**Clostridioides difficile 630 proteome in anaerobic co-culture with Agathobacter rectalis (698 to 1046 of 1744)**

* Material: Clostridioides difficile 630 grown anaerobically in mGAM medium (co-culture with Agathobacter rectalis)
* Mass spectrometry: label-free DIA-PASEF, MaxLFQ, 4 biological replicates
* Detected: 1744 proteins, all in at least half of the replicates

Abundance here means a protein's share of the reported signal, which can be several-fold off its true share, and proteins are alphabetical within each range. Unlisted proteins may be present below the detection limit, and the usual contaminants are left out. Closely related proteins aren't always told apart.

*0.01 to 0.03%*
* acd – Acd [Q5S4P9]
* acnB – Aconitate hydratase (Citrate hydro-lyase) [Q18A28]
* acoL – Dihydrolipoyl dehydrogenase [Q18CC1]
* addA – ATP-dependent helicase/nuclease subunit A [Q18AN9]
* appC – ABC-type transport system, oligopeptide-family permease protein [Q183A8]
* argH – Argininosuccinate lyase [Q182I5]
* aroB – 3-dehydroquinate synthase [Q187E4]
* aroD – 3-dehydroquinate dehydratase [Q186A6]
* aroK – Shikimate kinase [Q187E9]
* atpA – V-type ATP synthase alpha chain [Q184E7]
* bcp – thioredoxin-dependent peroxiredoxin [Q187D3]
* bglA2 – 6-phospho-beta-glucosidase, bglA2 [Q184T2]
* bglF2 – PTS system, beta-glucoside-specific IIABC component, bglF2 [Q184T4]
* bioB – Biotin synthase [Q18D35]
* carA1 – Carbamoyl phosphate synthase small chain [Q181J3]
* cbiH – Cobalt-precorrin-3B C(17)-methyltransferase (Cobalt-precorrin-3 methyltransferase) (Cobalt-precorrin-3 methylase) [Q180S0]
* cbiJ – Cobalt-precorrin-6A reductase [Q180S1]
* CD630_00030 – RNA-binding mediating protein [Q18C87]
* CD630_00070 – Spore protein [Q18C91]
* CD630_00550 – tRNA/rRNA methyltransferase, TrmH family, group3 [Q18CE0]
* CD630_01590 – Enzyme, glyoxalase family [Q18CP6]
* CD630_01700 – ABC-type transport system, ATP-binding protein [Q18CQ9]
* CD630_01720 – Fwde family protein [Q18CR4]
* CD630_01880 – 2-dehydropantoate 2-reductase [Q18CT0]
* CD630_01910 – DNA-(apurinic or apyrimidinic site) lyase [Q18CT2]
* CD630_02260 – Lytic transglycosylase [Q18CX0]
* CD630_02300 – Flagellar biosynthesis protein [Q18CW6]
* CD630_02380 – Flagellar protein FliT [Q18CX8]
* CD630_02790 – Pyridoxamine 5'-phosphate oxidase family protein [Q18D22]
* CD630_03040 – Putative glutamine amidotransferase domain-containing protein [Q18D46]
* CD630_03220 – ATPase [Q18D65]
* CD630_03410 – Uncharacterized protein [Q18D86]
* CD630_03420 – Uncharacterized protein [Q18D85]
* CD630_03450 – GTP pyrophosphokinase [Q18D82]
* CD630_04060 – tRNA (Uracil-5-)-methyltransferase [Q188J6]
* CD630_04280 – Transcriptional regulator, AraC family Tn1549-like, CTn2-Orf23 [Q188L4]
* CD630_04520 – Hydrolase, NUDIX family [Q188P1]
* CD630_05190 – Transporter gate domain protein [Q188W4]
* CD630_05380 – Methyl-accepting chemotaxis receptor,MCP family [Q188Y1]
* CD630_05670 – DegV family protein [Q189B0]
* CD630_05870 – Cystatin domain-containing protein [Q189C9]
* CD630_06480 – Transcriptional regulator, GntR family [Q189J4]
* CD630_06680 – Stage 0 sporulation protein A homolog [Q189L4]
* CD630_06880 – Uncharacterized protein [Q189N3]
* CD630_06920 – Metallo-hydrolase/oxidoreductase [Q189N7]
* CD630_07010 – Cell division protein ZapA [Q189P5]
* CD630_07030 – Peptidase, U32 family [Q189P9]
* CD630_07060 – 4fe-4s binding domain protein [Q189Q2]
* CD630_07130 – Radical SAM domain-containing protein [Q189Q5]
* CD630_07140 – Tetratricopeptide repeat protein [Q189R1]
* CD630_07230 – Dihydrolipoyl dehydrogenase [Q189R5]
* CD630_07240 – Bifunctional carbon monoxide dehydrogenase/acetyl-CoA synthase,nickel-inserting subunit [Q189S2]
* CD630_07250 – Bifunctional carbon monoxide dehydrogenase/acetyl-CoA synthase, subunit delta [Q189S1]
* CD630_07260 – Bifunctional carbon monoxide dehydrogenase/acetyl-CoA synthase, delta subunit [Q189S0]
* CD630_07280 – CO-methylating acetyl-CoA synthase [Q189S5]
* CD630_07300 – Iron-sulfur protein [Q189S3]
* CD630_07560 – Nitroreductase [Q189V2]
* CD630_07910 – YigZ family protein [Q189Y5]
* CD630_08090 – DUF4116 domain-containing protein [Q18A04]
* CD630_08180 – 6-phospho-beta-glucosidase [Q18A15]
* CD630_08370 – Nitroreductase [Q18A30]
* CD630_08750 – ABC-type transport system, sugar-family permease [Q18A67]
* CD630_08800 – Protease [Q18A73]
* CD630_09070 – Transcriptional regulator, Phage-type [Q18A97]
* CD630_09930 – Acyl-coenzyme A thioesterase THEM4 [Q18AJ5]
* CD630_09940 – Serine-pyruvate aminotransferase [Q18AJ4]
* CD630_10050 – NAD-dependent malic enzyme [Q18AK8]
* CD630_10080 – S1 rna binding domain protein [Q18AK5]
* CD630_10230 – Transcriptional regulator, HTH [Q18AM4]
* CD630_10290 – Cell wall anchored protein [Q18AM8]
* CD630_10530 – Oligonucleotide binding protein possibly involved in recognition/discrimination or editing of prolyl-tRNA [Q18AQ2]
* CD630_10610 – 37-kD nucleoid-associated bacterial protein [Q18AR5]
* CD630_10710 – UPF0291 protein CD630_10710 [Q18AS6]
* CD630_10720 – M18 family aminopeptidase [Q18AS5]
* CD630_10840 – ABC-type transport system, multidrug-family ATP-binding/permease protein [Q18AT8]
* CD630_10860 – Peptidase, M20D family [Q18AU1]
* CD630_11220 – Transcriptional regulator, RmlC-type [Q18AY1]
* CD630_11320 – Heavy-metal transport/detoxification protein [Q18AZ3]
* CD630_11560 – Transglutaminase-like domain-containing protein [Q18B20]
* CD630_11590 – DUF2344 domain-containing protein [Q18B17]
* CD630_12080 – RNA-binding S4-domain protein [Q18B73]
* CD630_12150 – Thiamine diphosphokinase [Q18B79]
* CD630_12160 – Copper transporter [Q18B78]
* CD630_12320 – Lipoprotein [Q18B93]
* CD630_12610 – Vitamin B12-dependent ribonucleotide reductase [Q18BC3]
* CD630_13080 – Ribosomal protein L7Ae/L30e/S12e/Gadd45 [Q18BH0]
* CD630_13250 – tRNA 2-selenouridine synthase,selenophosphate-dependent Rhodanese-like domain protein [Q18BI8]
* CD630_13330 – Phage tyrosine recombinase [Q18BK0]
* CD630_13530 – pyridoxal kinase [Q18BM1]
* CD630_13940 – NAD(P)-binding oxidoreductase,GFO/IDH/MOCA family [Q18BR4]
* CD630_13990 – Muramoyltetrapeptide carboxypeptidase,S66 family [Q18BR8]
* CD630_14041 – Coenzyme PQQ synthesis protein D (PqqD) [Q18BS2]
* CD630_14050 – ABC-type transport system, ATP-binding protein [Q18BS1]
* CD630_14100 – Hydrolase, HAD superfamily, subfamily IIB [Q18BS7]
* CD630_14210 – Diguanylate kinase signaling protein [Q18BU3]
* CD630_14380 – TPR repeat-containing protein [Q18BV6]
* CD630_14570 – GTP cyclohydrolase 1 type 2 homolog [Q18BX9]
* CD630_14660 – ABC-type transport system, ATP-binding protein [Q18BY7]
* CD630_14680 – Iron-sulfur protein [Q18BY8]
* CD630_14710 – Membrane protein [Q18BZ0]
* CD630_14960 – DUF1002 domain-containing protein [Q18C18]
* CD630_15220 – Polysaccharide deacetylase [Q18C42]
* CD630_15610 – Xanthine dehydrogenase accessory factor [Q18C81]
* CD630_16090 – Uncharacterized protein [Q186G4]
* CD630_16140 – ABC-type transport system, ATP-binding protein [Q186G9]
* CD630_16180 – ABC-type transport system, multidrug-family ATP-binding protein [Q186H3]
* CD630_16380 – Putative component of 'biosynthetic module' domain-containing protein [Q186J4]
* CD630_16420 – Uncharacterized protein [Q186J5]
* CD630_16430 – Uncharacterized protein [Q186K0]
* CD630_16440 – Transcriptional regulator, RmlC-type [Q186J9]
* CD630_16960 – Sodium:alanine symporter [Q186Q3]
* CD630_17310 – Acetyltransferase [Q186T8]
* CD630_17590 – Methyltransferase domain protein [Q186W9]
* CD630_17680 – Membrane protein [Q186X8]
* CD630_17690 – CoA enzyme activase [Q186X9]
* CD630_17710 – Monooxygenase [Q186Y2]
* CD630_17770 – Arsenate reductase [Q186Z0]
* CD630_17800 – RNA methylase [Q186Y7]
* CD630_18010 – Membrane protein [Q187B2]
* CD630_18140 – Phosphoglycerate mutase [Q187C3]
* CD630_18150 – Uncharacterized protein [Q187C5]
* CD630_18170 – 1-acyl-sn-glycerol-3-phosphate acyltransferase [Q187C7]
* CD630_18650 – DNA recombination protein Tn1549-like,CTn5-Orf24 [Q187H6]
* CD630_18680 – Conjugative transposon protein Tn1549-like, CTn5-Orf27 [Q187H8]
* CD630_19320 – Phage integrase [Q187P3]
* CD630_19500 – Membrane protein [Q187R0]
* CD630_19730 – Aluminum resistance protein [Q187T3]
* CD630_19930 – Decarboxylase [Q187V4]
* CD630_20290 – Lipoprotein [Q187Z8]
* CD630_20560 – Membrane protein [Q188C6]
* CD630_20690 – Molybdopterin molybdenumtransferase [Q188D6]
* CD630_20920 – Transcriptional regulator, sigma-54-dependent [Q188F9]
* CD630_20950 – Cell division GTPase [Q188G4]
* CD630_21070 – Xanthine/uracil/thiamine/ascorbate permease family protein [Q188H4]
* CD630_21110 – Transcriptional regulator, DeoR family [Q185Q0]
* CD630_21130 – histidine kinase [Q185Q2]
* CD630_21200 – Probable nitronate monooxygenase [Q185Q7]
* CD630_21250 – Acetyltransferase [Q185R3]
* CD630_21540 – ATP/GTP-binding protein [Q185U1]
* CD630_21620 – GCN5-related N-acetyltransferase-like protein [Q185U9]
* CD630_21630 – Alanine--tRNA ligase [Q185V2]
* CD630_21720 – ABC-type transport system,cystine/aminoacid-family ATP-binding protein [Q185W1]
* CD630_21790 – Anaerobic dehydrogenase [Q185W8]
* CD630_22100 – ABC-type transport system, multidrug-family ATP-binding/permease [Q185Z8]
* CD630_22280 – Alpha/beta hydrolase fold-5 domain-containing protein [Q186B9]
* CD630_22610 – Peptidase, M24 family [Q185D0]
* CD630_23360 – Toxic anion resistance protein [Q185L1]
* CD630_23370 – Membrane protein [Q185L0]
* CD630_23400 – Uncharacterized protein [Q185L5]
* CD630_23440 – Membrane protein [Q185L8]
* CD630_23650 – ABC-type transport system,nitrate/sulfonate/taurine extracellular solute-binding protein [Q185N5]
* CD630_23920 – tRNA-binding protein [Q181X8]
* CD630_24411 – PhoH-like protein [Q182C7]
* CD630_24480 – Threonylcarbamoyladenosine tRNA methylthiotransferase MtaB [Q182D3]
* CD630_24510 – CRISPR-associated ATP-dependent helicase [Q182D7]
* CD630_24530 – CRISPR-associated negative autoregulator [Q182E1]
* CD630_24540 – Type I-B CRISPR-associated protein Cas8b1/Cst1 [Q182E0]
* CD630_24590 – Glucokinase, ROK family [Q182E6]
* CD630_24770 – Phosphatidylglycerol lysyltransferase C-terminal domain-containing protein [Q182G5]
* CD630_24790 – Molybdenum cofactor biosynthesis [Q182G6]
* CD630_25010 – Hydrolase, HAD superfamily, IIB subfamily [Q182I7]
* CD630_25120 – PTS system, glucose-like IIA component [Q182J6]
* CD630_25470 – Glycoside hydrolase 123 catalytic domain-containing protein [Q182N4]
* CD630_25590 – Rna methyltransferase, rsmd family [Q182P7]
* CD630_25720 – Nitroreductase [Q182R2]
* CD630_25960 – Pseudouridine synthase [Q182T6]
* CD630_26270 – UPF0237 protein CD630_26270 [Q182W2]
* CD630_26390 – Purine nucleoside phosphorylase [Q182X4]
* CD630_26610 – Peptidase, M16 family [Q182Z5]
* CD630_26710 – ABC-type transport system, ATP-binding protein putative oligopeptide transport system [Q183A5]
* CD630_26960 – cysteine-S-conjugate beta-lyase [Q183D0]
* CD630_27010 – Lipoprotein [Q183D5]
* CD630_27510 – DUF4116 domain-containing protein [Q183I8]
* CD630_27660 – Transcriptional regulator, LytR family [Q183K3]
* CD630_27690 – Polysaccharide biosynthesis protein [Q183K5]
* CD630_27700 – Glycosyl transferase, group 1 [Q183K4]
* CD630_27750 – Glycerophosphotransferase [Q183L4]
* CD630_27830 – Glycosyl transferase [Q183M0]
* CD630_28110 – Hydroxyacid dehydrogenase [Q183P7]
* CD630_28230 – Transcriptional regulator [Q183R2]
* CD630_28500 – Transcriptional regulator, DeoR family [Q183T9]
* CD630_29260 – Phage protein [Q184B5]
* CD630_29640 – tRNA-binding protein [Q184F3]
* CD630_29780 – CRISPR-associated Cas3 family helicase [Q184G8]
* CD630_29920 – Uncharacterized protein [Q184I4]
* CD630_29960 – Non-specific serine/threonine protein kinase [Q184I8]
* CD630_29990 – ABC-type transport system, iron-family extracellular solute-binding protein [Q184J0]
* CD630_30030 – N-terminus region of carbohydrate hydrolase, SAF domain [Q184J3]
* CD630_30150 – PTS system, mannose-specfic IIA component [Q184K4]
* CD630_30310 – Transcription antiterminator, PTS operon regulator [Q184L9]
* CD630_31580 – Transcriptional regulator, TRAP family [Q184Z7]
* CD630_31670 – Phosphatidylethanolamine-binding regulatory protein [Q181V7]
* CD630_31830 – Peptidase, M20 family [Q181U8]
* CD630_31910 – Oxidoreductase [Q181V5]
* CD630_32280 – Membrane protein [Q17ZX3]
* CD630_32320 – UPF0597 protein CD630_32320 [Q17ZX7]
* CD630_32860 – Sodium:phosphate symporter [Q180D0]
* CD630_32900 – Uncharacterized protein [Q180D4]
* CD630_33070 – Phosphoesterase [Q180F1]
* CD630_33100 – D-isomer specific 2-hydroxyacid dehydrogenase [Q180F5]
* CD630_33250 – Iron-sulfur cluster-binding protein [Q180H0]
* CD630_33980 – Hydrolase, NUDIX family [Q180P7]
* CD630_34000 – Nucleotide-binding protein CD630_34000 [Q180P8]
* CD630_34050 – Iron-only hydrogenase,electron-transferring subunit HymA-like [Q180Q3]
* CD630_34400 – Glycoside hydrolase-type carbohydrate-binding protein [Q180T9]
* CD630_34530 – N-acetylglucosamine-6-phosphate deacetylase [Q180V0]
* CD630_34810 – Protein-tyrosine phosphatase reductase [Q180Y0]
* CD630_34910 – Exopolyphosphatase [Q180Z0]
* CD630_34970 – Bifunctional protein [Q180Z6]
* CD630_35130 – Pilin protein [Q181B2]
* CD630_35250 – ABC-type transport system, iron-family extracellular solute-binding protein [Q181C3]
* CD630_35270 – ABC-type quaternary amine transporter [Q181C6]
* CD630_35490 – DNA polymerase III subunit delta' [Q181E8]
* CD630_35930 – Metal-binding protein [Q181J4]
* CD630_35960 – Methionine synthase [Q181J6]
* CD630_36000 – Stage 0 sporulation protein A homolog [Q181K2]
* CD630_36560 – Uncharacterized protein [Q181Q9]
* CD630_36590 – Cyclic-di-AMP phosphodiesterase [Q181R1]
* CD630_36690 – Exported protein [Q181S4]
* cls1 – Cardiolipin synthase [Q180Q2]
* coaD – Phosphopantetheine adenylyltransferase [Q182P5]
* cobC – Cobalamin biosynthesis phosphoglycerate mutase CobC [Q180T3]
* cobQ – Cobyric acid synthase [Q180T4]
* cwp21 – Cell surface peptidase, M4 family-cwp20 [Q181V6]
* cynT – carbonic anhydrase [Q186A4]
* cysK – Cysteine synthase [Q186F0]
* dacF1 – serine-type D-Ala-D-Ala carboxypeptidase [Q182I4]
* dapA1 – Dihydrodipicolinate synthase 1 [Q184J1]
* dapA2 – 4-hydroxy-tetrahydrodipicolinate synthase [Q17ZW8]
* dapA3 – 4-hydroxy-tetrahydrodipicolinate synthase [Q17ZX0]
* dapB2 – 4-hydroxy-tetrahydrodipicolinate reductase [Q17ZX4]
* dapF – Diaminopimelate epimerase [Q182T1]
* def2 – Peptide deformylase [Q182S4]
* dnaD – DNA replication protein DnaD/DnaB [Q181Q4]
* dusB – tRNA-dihydrouridine synthase [Q181F5]
* dxr – 1-deoxy-D-xylulose 5-phosphate reductoisomerase [Q185R8]
* dxs – 1-deoxy-D-xylulose-5-phosphate synthase [Q18B68]
* eam – Glutamate 2,3-aminomutase [Q185C5]
* ecfA2 – Energy-coupling factor transporter ATP-binding protein EcfA2 [Q18CI9]
* etfB4 – Electron transfer flavoprotein small subunit [Q18B33]
* fbp – Fructose-1,6-bisphosphatase class 3 [Q18B55]
* fchA – Methenyltetrahydrofolate cyclohydrolase (5,10-methenyltetrahydrofolate 5-hydrolase) [Q189R9]
* fdhF – Formate dehydrogenase-H (Selenocysteine) [Q180G2]
* ffh – Signal recognition particle protein [Q18BB4]
* flgC – Flagellar basal-body rod protein FlgC [Q18CY6]
* flgL – Flagellar hook-associated protein FlgL (Or HAP3) [Q18CX5]
* flhF – Flagellar biosynthesis protein FlhF [Q18D08]
* fliG – Flagellar motor switch protein FliG [Q18CZ0]
* fliN1 – Flagellar motor switch phosphatase FliN1 [Q18D12]
* folC – Dihydrofolate synthase/folylpolyglutamate synthase [Q17ZZ4]
* fumA – Fumarate hydratase class I, subunit A [Q18AK2]
* ggt – Glutathione hydrolase proenzyme [Q18C54]
* gmk – Guanylate kinase [Q182S8]
* grdA – Glycine reductase complex selenoprotein A (Selenocysteine) [Q185M6]
* grdD – Glycine reductase complex component C subunit alpha (Protein PC alpha) [Q185M1]
* gtaB1 – UTP--glucose-1-phosphate uridylyltransferase [Q180Y5]
* guaD – Guanine deaminase (Guanase) (Guanine aminase) (Guanine aminohydrolase) (GAH) [Q186L8]
* hisC – Histidinol-phosphate aminotransferase [Q18C70]
* hisI – Histidine biosynthesis bifunctional protein HisIE [Q18C73]
* hisK – Histidinol-phosphatase [Q189T7]
* hydA – Iron hydrogenase [Q180F8]
* hydN2 – Oxidoreductase, Fe-S subunit [Q180F9]
* icd – Isocitrate dehydrogenase NAD-dependent [Q18A33]
* ispE – 4-diphosphocytidyl-2-C-methyl-D-erythritol kinase [Q181G8]
* ispG – 4-hydroxy-3-methylbut-2-en-1-yl diphosphate synthase (flavodoxin) [Q185R7]
* jag – RNA-binding protein KhpB [Q181S9]
* lexA – LexA repressor [Q187P1]
* ligA – DNA ligase [Q180F3]
* lysA – Diaminopimelate decarboxylase [Q188C1]
* lysC – Aspartokinase [Q188C0]
* manC – mannose-1-phosphate guanylyltransferase [Q183L6]
* map2 – Methionine aminopeptidase [Q186F1]
* mcsB – Protein-arginine kinase [Q18CB0]
* metQ – ABC-type transport system, methionine-specific substrate-binding lipoprotein [Q18C11]
* mfd – Transcription-repair-coupling factor [Q181A0]
* mgsA – Methylglyoxal synthase [Q18B16]
* minC – Probable septum site-determining protein MinC [Q18B13]
* mnmA – tRNA-specific 2-thiouridylase MnmA [Q18BE2]
* modA – ABC-type transport system, molybdenum-specific extracellular solute-binding protein [Q18A64]
* mtlA – PTS system mannitol-specific EIICB component [Q185K8]
* mtnN – adenosylhomocysteine nucleosidase [Q182U5]
* murG – UDP-N-acetylglucosamine--N-acetylmuramyl-(pentapeptide) pyrophosphoryl-undecaprenol N-acetylglucosamine transferase [Q182Y6]
* murI – Glutamate racemase [Q181G1]
* mutL – DNA mismatch repair protein MutL [Q187T7]
* mutS2 – Endonuclease MutS2 [Q189Q3]
* nanA – N-acetylneuraminate lyase [Q185B3]
* nanE – Putative N-acetylmannosamine-6-phosphate 2-epimerase [Q185B2]
* nrdE – Ribonucleoside-diphosphate reductase [Q184I5]
* nudF – Hydrolase, NUDIX family [Q18B82]
* obg – GTPase Obg [Q18B27]
* opuCA – Quaternary amine transport ATP-binding protein [Q18A90]
* pabB – aminodeoxychorismate synthase [Q18BW5]
* pabC – Aminodeoxychorismate lyase (4-amino-4-deoxychorismate lyase) (ADC lyase) (ADCL) [Q18BW9]
* pcrA – ATP-dependent DNA helicase PcrA [Q18D66]
* pdp – Pyrimidine-nucleoside phosphorylase [Q18B84]
* pflE – Pyruvate formate-lyase (Activating enzyme) [Q180C7]
* pgi – Glucose-6-phosphate isomerase [Q180C9]
* pgm – Phosphoglucomutase [Q186D0]
* pgmA – Phosphoglucomutase [Q183L5]
* plsX – Phosphate acyltransferase [Q18B41]
* potD – ABC-type transport system,spermidine/putrescine solute-binding protein [Q18AM5]
* pxpA – 5-oxoprolinase subunit A [Q18BQ3]
* pyrB – Aspartate carbamoyltransferase catalytic subunit [Q18CS8]
* pyrD – Dihydroorotate dehydrogenase B (NAD(+)), catalytic subunit [Q18CS6]
* queA – S-adenosylmethionine:tRNA ribosyltransferase-isomerase [Q183N9]
* rbfA – Ribosome-binding factor A [Q18BH6]
* recX – Regulatory protein RecX [Q182L1]
* ribC – Riboflavin biosynthesis protein [Q18BI2]
* rimO – Ribosomal protein uS12 methylthiotransferase RimO [Q18BJ2]
* rkpK – UDP-glucose 6-dehydrogenase [Q183L0]
* rlmN – Probable dual-specificity RNA methyltransferase RlmN [Q182S0]
* rluA – Pseudouridine synthase [Q188I9]
* rluB – Pseudouridine synthase [Q188B7]
* rnfD – Ion-translocating oxidoreductase complex subunit D [Q18B00]
* rnhB – Ribonuclease HII [Q18BC9]
* rpiB1 – Ribose-5-phosphate isomerase B1 (Phosphoriboisomerase B) [Q185J3]
* rpmI – Large ribosomal subunit protein bL35 [Q189N0]
* rpsT – Small ribosomal subunit protein bS20 [Q182G1]
* rsbV – Anti-sigma factor antagonist [Q18C94]
* rsmA – Ribosomal RNA small subunit methyltransferase A [Q181C1]
* rsmI – Ribosomal RNA small subunit methyltransferase I [Q181E6]
* rumA – 23S rRNA (Uracil-5-)-methyltransferase RumA (23S rRNA(M-5-U1939)-methyltransferase) [Q180P1]
* sbcC – Nuclease SbcCD subunit C [Q18AP3]
* selD – Selenide, water dikinase [Q182I1]
* serS1A – Serine--tRNA ligase [Q183S4]
* smc – Chromosome partition protein Smc [Q18BB2]
* spo0J – Stage 0 sporulation protein J, site-specific DNA-binding protein [Q181S3]
* spoVS – Stage V sporulation protein S [Q187P4]
* srlB – PTS system, sorbitol-specific IIA component (Glucitol) [Q189W1]
* tcdA – Toxin A [Q189K5]
* thiD – Hydroxymethylpyrimidine/phosphomethylpyrimidine kinase [Q186F5]
* thiN – Thiamine diphosphokinase [Q182R4]
* thrB – Homoserine kinase [Q185Q8]
* tilS – tRNA(Ile)-lysidine synthase [Q181G3]
* topA – DNA topoisomerase 1 [Q18BD6]
* topB2 – DNA topoisomerase 3 [Q185E5]
* truA2 – tRNA pseudouridine synthase A [Q186Z4]
* truB – tRNA pseudouridine synthase B [Q18BH7]
* trxB2 – Thioredoxin reductase [Q185Q5]
* tsaD – tRNA N6-adenosine threonylcarbamoyltransferase [Q18CP0]
* tyrC – Prephenate dehydrogenase [Q187E8]
* uppS – Isoprenyl transferase [Q185S4]
* uxaA – D-galactate dehydratase/Altronate hydrolase [Q184J4]
* uxaA' – N-terminus region of carbohydrate hydrolase, SAF domain [Q183V6]
* vncR – Stage 0 sporulation protein A homolog [Q187I9]
* xdhB – Xanthine dehydrogenase subunit XdhB,FAD-binding [Q188G8]
* xseB – Exodeoxyribonuclease 7 small subunit [Q18B65]
* xynB – PTS system, xyloside-specific IIB component [Q184Q6]
* ybeY – Endoribonuclease YbeY [Q182C6]